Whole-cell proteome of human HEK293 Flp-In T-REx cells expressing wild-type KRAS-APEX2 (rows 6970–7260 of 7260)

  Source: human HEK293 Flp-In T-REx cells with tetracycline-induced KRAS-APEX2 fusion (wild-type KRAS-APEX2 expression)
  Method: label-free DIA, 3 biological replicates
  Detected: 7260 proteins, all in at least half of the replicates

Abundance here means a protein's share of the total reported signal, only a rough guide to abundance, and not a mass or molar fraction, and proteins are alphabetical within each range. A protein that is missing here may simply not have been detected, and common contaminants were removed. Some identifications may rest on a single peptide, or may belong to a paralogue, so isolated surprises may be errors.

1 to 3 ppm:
gene_name	description
ABCG2	Broad substrate specificity ATP-binding cassette transporter ABCG2
ACVR1B	Activin receptor type-1B
AFAP1	Actin filament-associated protein 1
AFF1	AF4/FMR2 family member 1
ALMS1	Centrosome-associated protein ALMS1
AMER1	APC membrane recruitment protein 1
AMPH	Amphiphysin
ANKRD49	Ankyrin repeat domain-containing protein 49
ANTXR1	Anthrax toxin receptor 1
AP5Z1	AP-5 complex subunit zeta-1
APBA3	Amyloid-beta A4 precursor protein-binding family A member 3
APOBEC3F	DNA dC->dU-editing enzyme APOBEC-3F
ARHGAP44	Rho GTPase-activating protein 44
ARMCX5	Armadillo repeat-containing X-linked protein 5
ARSK	Arylsulfatase K
ASIC1	Acid-sensing ion channel 1
ATF6	Cyclic AMP-dependent transcription factor ATF-6 alpha
ATL3	Atlastin-3
ATPSCKMT	ATP synthase subunit C lysine N-methyltransferase
ATRIP	ATR-interacting protein
BACH2	Transcription regulator protein BACH2
BCDIN3D	RNA 5'-monophosphate methyltransferase
BCL11A	BCL11 transcription factor A
BHLHE40	Class E basic helix-loop-helix protein 40
BICD1	Protein bicaudal D homolog 1
BLOC1S6	Biogenesis of lysosome-related organelles complex 1 subunit 6
BMP7	Bone morphogenetic protein 7
BRMS1	Breast cancer metastasis-suppressor 1
BRPF3	Bromodomain and PHD finger-containing protein 3
BTBD8	BTB/POZ domain-containing protein 8
BTD	Biotinidase
C1GALT1	Glycoprotein-N-acetylgalactosamine 3-beta-galactosyltransferase 1
C1orf21	Uncharacterized protein C1orf21
C1orf50	Uncharacterized protein C1orf50
CACNB4/CACNB3/CACNB2	Voltage-dependent L-type calcium channel subunit beta-4
CARD19	Caspase recruitment domain-containing protein 19
CARD8	Caspase recruitment domain-containing protein 8
CASP9	Caspase-9
CCDC14	Coiled-coil domain-containing protein 14
CCDC28B	Coiled-coil domain-containing protein 28B
CCDC82	Coiled-coil domain-containing protein 82
CCN1	CCN family member 1
CD302	CD302 antigen
CEBPA	CCAAT/enhancer-binding protein alpha
CECR2	Chromatin remodeling regulator CECR2
CENPE	Centromere-associated protein E
CEP112	Centrosomal protein of 112 kDa
CEP120	Centrosomal protein of 120 kDa
CEP44	Centrosomal protein of 44 kDa
CEP72	Centrosomal protein of 72 kDa
CHPF	Chondroitin sulfate synthase 2
CINP	Cyclin-dependent kinase 2-interacting protein
CLEC16A	Protein CLEC16A
CNRIP1	CB1 cannabinoid receptor-interacting protein 1
CPQ	Carboxypeptidase Q
CRABP1	Cellular retinoic acid-binding protein 1
CRACD	Capping protein-inhibiting regulator of actin dynamics
CRAMP1	Protein cramped-like
CSTPP1	Centriolar satellite-associated tubulin polyglutamylase complex regulator 1
CXCR4	C-X-C chemokine receptor type 4
CYP2J2	Cytochrome P450 2J2
DAB2	Disabled homolog 2
DCDC2	Doublecortin domain-containing protein 2
DCUN1D3	DCN1-like protein 3
DET1	DET1 homolog
DIP2C	Disco-interacting protein 2 homolog C
DIPK1B	Divergent protein kinase domain 1B
DLGAP4	Disks large-associated protein 4
DNAJC16	DnaJ homolog subfamily C member 16
DOT1L	Histone-lysine N-methyltransferase, H3 lysine-79 specific
EML3	Echinoderm microtubule-associated protein-like 3
ENOX2	Ecto-NOX disulfide-thiol exchanger 2
ENTREP3	Protein ENTREP3
EPM2A	Laforin
ERBB2	Receptor tyrosine-protein kinase erbB-2
ESCO1	N-acetyltransferase ESCO1
EVL	Ena/VASP-like protein
F2RL1	Proteinase-activated receptor 2
FAM185A	Protein FAM185A
FAM193B	Protein FAM193B
FAM219A	Protein FAM219A
FOXO1	Forkhead box protein O1
FZD6	Frizzled-6
GALNT11	Polypeptide N-acetylgalactosaminyltransferase 11
GALNT6	Polypeptide N-acetylgalactosaminyltransferase 6
GAS2L3	GAS2-like protein 3
GBA2	Non-lysosomal glucosylceramidase
GEN1	Flap endonuclease GEN homolog 1
GLI3	Transcriptional activator GLI3
GLS2	Glutaminase liver isoform, mitochondrial
GMCL1	Germ cell-less protein-like 1
GNB5	Guanine nucleotide-binding protein subunit beta-5
GPANK1	G patch domain and ankyrin repeat-containing protein 1
GPRC5C	G-protein coupled receptor family C group 5 member C
GPS2	G protein pathway suppressor 2
HEXIM2	Protein HEXIM2
HNMT	Histamine N-methyltransferase
HOMER3	Homer protein homolog 3
HOXB8/HOXC8	Homeobox protein Hox-B8
HPS3	BLOC-2 complex member HPS3
HVCN1	Voltage-gated hydrogen channel 1
ICA1	Islet cell autoantigen 1
IFNGR1	Interferon gamma receptor 1
IFT43	Intraflagellar transport protein 43 homolog
JUNB	Transcription factor JunB
KANSL2	KAT8 regulatory NSL complex subunit 2
KANSL3	KAT8 regulatory NSL complex subunit 3
KATNBL1	KATNB1-like protein 1
KBTBD4	Kelch repeat and BTB domain-containing protein 4
KBTBD8	Kelch repeat and BTB domain-containing protein 8
KDM4C	Lysine-specific demethylase 4C
KIAA0753	Protein moonraker
KIF13A	Kinesin-like protein KIF13A
KIF5A	Kinesin heavy chain isoform 5A
KLHL12	Kelch-like protein 12
LCOR	Ligand-dependent corepressor
LIAS	Lipoyl synthase, mitochondrial
LPAR1	Lysophosphatidic acid receptor 1
MAB21L1/MAB21L2	Putative nucleotidyltransferase MAB21L1
MAPDA	N6-Methyl-AMP deaminase
MARF1	Meiosis regulator and mRNA stability factor 1
MBD4	Methyl-CpG-binding domain protein 4
MDFIC	MyoD family inhibitor domain-containing protein
MEX3B	RNA-binding protein MEX3B
MFSD6	Major facilitator superfamily domain-containing protein 6
MICAL1	[F-actin]-monooxygenase MICAL1
MLLT3	Protein AF-9
MRC2	C-type mannose receptor 2
MSANTD7	Myb/SANT-like DNA-binding domain-containing protein 7
MUS81	Structure-specific endonuclease subunit MUS81
MYBL2	Myb-related protein B
NAGPA	N-acetylglucosamine-1-phosphodiester alpha-N-acetylglucosaminidase
NAPB	Beta-soluble NSF attachment protein
NCKAP5L	Nck-associated protein 5-like
NCOA1	Nuclear receptor coactivator 1
NCOA4	Nuclear receptor coactivator 4
NDFIP2	NEDD4 family-interacting protein 2
NDST1	Bifunctional heparan sulfate N-deacetylase/N-sulfotransferase 1
NET1	Neuroepithelial cell-transforming gene 1 protein
NFATC4	Nuclear factor of activated T-cells, cytoplasmic 4
NFKBIE	NF-kappa-B inhibitor epsilon
OTUB2	Ubiquitin thioesterase OTUB2
PARP4	Protein mono-ADP-ribosyltransferase PARP4
PCGF3	Polycomb group RING finger protein 3
PCGF6	Polycomb group RING finger protein 6
PCP4L1	Purkinje cell protein 4-like protein 1
PDLIM2	PDZ and LIM domain protein 2
PDSS2	All trans-polyprenyl-diphosphate synthase PDSS2
PEAK1	Inactive tyrosine-protein kinase PEAK1
PEX26	Peroxisome assembly protein 26
PGBD5	PiggyBac transposable element-derived protein 5
PHETA1	Sesquipedalian-1
PHF12	PHD finger protein 12
PHLDB2	Pleckstrin homology-like domain family B member 2
PHLPP2	PH domain leucine-rich repeat-containing protein phosphatase 2
PIK3CB	Phosphatidylinositol 4,5-bisphosphate 3-kinase catalytic subunit beta isoform
PISD	Phosphatidylserine decarboxylase proenzyme, mitochondrial
PLEKHG3	Pleckstrin homology domain-containing family G member 3
POLL	DNA polymerase lambda
PPP1R12B	Protein phosphatase 1 regulatory subunit 12B
PPTC7	Protein phosphatase PTC7 homolog
PRDM10	PR domain zinc finger protein 10
PRKCE	Protein kinase C epsilon type
PRR14	Proline-rich protein 14
PTPN6	Tyrosine-protein phosphatase non-receptor type 6
PTX3	Pentraxin-related protein PTX3
PXK	PX domain-containing protein kinase-like protein
PXMP4	Peroxisomal membrane protein 4
R3HDM1	R3H domain-containing protein 1
RASSF5	Ras association domain-containing protein 5
RASSF8	Ras association domain-containing protein 8
RCHY1	RING finger and CHY zinc finger domain-containing protein 1
REEP1	Receptor expression-enhancing protein 1
RGL2	Ral guanine nucleotide dissociation stimulator-like 2
RIC1	Guanine nucleotide exchange factor subunit RIC1
RINL	Ras and Rab interactor-like protein
RITA1	RBPJ-interacting and tubulin-associated protein 1
RLF	Zinc finger protein Rlf
RLIM	E3 ubiquitin-protein ligase RLIM
RMI1	RecQ-mediated genome instability protein 1
RNF166	E3 ubiquitin-protein ligase RNF166
RNF8	E3 ubiquitin-protein ligase RNF8
ROBO2/ROBO1	Roundabout homolog 2
RUNDC1	RUN domain-containing protein 1
SDK2	Protein sidekick-2
SERPINB8	Serpin B8
SFMBT2	Scm-like with four MBT domains protein 2
SHROOM1	Protein Shroom1
SIPA1L1	Signal-induced proliferation-associated 1-like protein 1
SIX5	Homeobox protein SIX5
SLC12A6	Solute carrier family 12 member 6
SLC25A36	Solute carrier family 25 member 36
SLC25A52/SLC25A51	Mitochondrial nicotinamide adenine dinucleotide transporter SLC25A52
SLC29A2	Equilibrative nucleoside transporter 2
SLC35F2	Solute carrier family 35 member F2
SLC38A7	Sodium-coupled neutral amino acid transporter 7
SLC52A2	Solute carrier family 52, riboflavin transporter, member 2
SLC9A1	Sodium/hydrogen exchanger 1
SLFN5	Schlafen family member 5
SMIM11	Small integral membrane protein 11
SMYD4	Protein-lysine N-methyltransferase SMYD4
SNX24	Sorting nexin-24
SNX8	Sorting nexin-8
SOX9	Transcription factor SOX-9
SP2	Transcription factor Sp2
SP4	Transcription factor Sp4
SPINT1	Kunitz-type protease inhibitor 1
SPPL2B	Signal peptide peptidase-like 2B
SPRY1	Protein sprouty homolog 1
SRGAP1	SLIT-ROBO Rho GTPase-activating protein 1
SS18L1	Calcium-responsive transactivator
SSH2	Protein phosphatase Slingshot homolog 2
ST6GALNAC2	Alpha-N-acetylgalactosaminide alpha-2,6-sialyltransferase 2
STEAP1/STEAP1B	STEAP1 protein
STON2	Stonin-2
SUCO	SUN domain-containing ossification factor
SYNJ2	Synaptojanin-2
SZT2	KICSTOR complex protein SZT2
TADA1	Transcriptional adapter 1
TAF1C	TATA box-binding protein-associated factor RNA polymerase I subunit C
TECPR2	Tectonin beta-propeller repeat-containing protein 2
TFE3	Transcription factor E3
TGFBRAP1	Transforming growth factor-beta receptor-associated protein 1
THUMPD2	U6 snRNA (guanine-N(2))-methyltransferase THUMPD2
TIMM10B	Mitochondrial import inner membrane translocase subunit Tim10 B
TLCD1	TLC domain-containing protein 1
TMCO6	Transmembrane and coiled-coil domain-containing protein 6
TMEM128	Transmembrane protein 128
TMEM131	Transmembrane protein 131
TMEM222	Transmembrane protein 222
TMEM68	DGAT1/2-independent enzyme synthesizing storage lipids
TMEM94	Transmembrane protein 94
TMPPE	Transmembrane protein with metallophosphoesterase domain
TOPORS	E3 ubiquitin-protein ligase Topors
TRAF4	TNF receptor-associated factor 4
TRIM41	E3 ubiquitin-protein ligase TRIM41
TSPYL4	Testis-specific Y-encoded-like protein 4
TTC14	Tetratricopeptide repeat protein 14
TTC3	E3 ubiquitin-protein ligase TTC3
TTC9	Tetratricopeptide repeat protein 9A
TUB	Tubby protein homolog
TULP3	Tubby-related protein 3
UBN1	Ubinuclein-1
USP25	Ubiquitin carboxyl-terminal hydrolase 25
USP42	Ubiquitin carboxyl-terminal hydrolase 42
USP6NL	USP6 N-terminal-like protein
VPS13B	Intermembrane lipid transfer protein VPS13B
WIPF3	WAS/WASL-interacting protein family member 3
ZBTB11	Zinc finger and BTB domain-containing protein 11
ZFAND3	AN1-type zinc finger protein 3
ZFYVE1	Zinc finger FYVE domain-containing protein 1
ZMYM1	Zinc finger MYM-type protein 1
ZNF239	Zinc finger protein 239
ZNF286A/FOXO3B/ZNF286B	Zinc finger protein 286A
ZNF395	Zinc finger protein 395
ZNF770	Zinc finger protein 770
ZNF829	Zinc finger protein 829
ZXDB	Zinc finger X-linked protein ZXDB

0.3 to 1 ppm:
gene_name	protein_name
ANKRD44	Serine/threonine-protein phosphatase 6 regulatory ankyrin repeat subunit B
ANTXR2	Anthrax toxin receptor 2
ARHGEF28	Rho guanine nucleotide exchange factor 28
AZI2	5-azacytidine-induced protein 2
BRD9	Bromodomain-containing protein 9
CAPG	Macrophage-capping protein
CCM2	Cerebral cavernous malformations 2 protein
CEP85L	Centrosomal protein of 85 kDa-like
CIB1	Calcium and integrin-binding protein 1
COL2A1	Collagen alpha-1(II) chain
CYREN	Cell cycle regulator of non-homologous end joining
DNAL4	Dynein axonemal light chain 4
E2F7	Transcription factor E2F7
EPC1	Enhancer of polycomb homolog 1
EYA2	Protein phosphatase EYA2
FOXA1	Hepatocyte nuclear factor 3-alpha
GAS6	Growth arrest-specific protein 6
GLRX2	Glutaredoxin-2, mitochondrial
GXYLT2	Glucoside xylosyltransferase 2
JARID2	Protein Jumonji
MANBA	Beta-mannosidase
NTN1	Netrin-1
PLD2	Phospholipase D2
PLEKHF2	Pleckstrin homology domain-containing family F member 2
RAD51D	DNA repair protein RAD51 homolog 4
RHBDF2	Inactive rhomboid protein 2
SENP5	Sentrin-specific protease 5
SMURF1	E3 ubiquitin-protein ligase SMURF1
SPIN2B/SPIN2A	Spindlin-2B
TGFB1I1	Transforming growth factor beta-1-induced transcript 1 protein
TRIM36	E3 ubiquitin-protein ligase TRIM36
TTC17	Tetratricopeptide repeat protein 17

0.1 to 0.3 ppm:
gene	name
PLAUR	Urokinase plasminogen activator surface receptor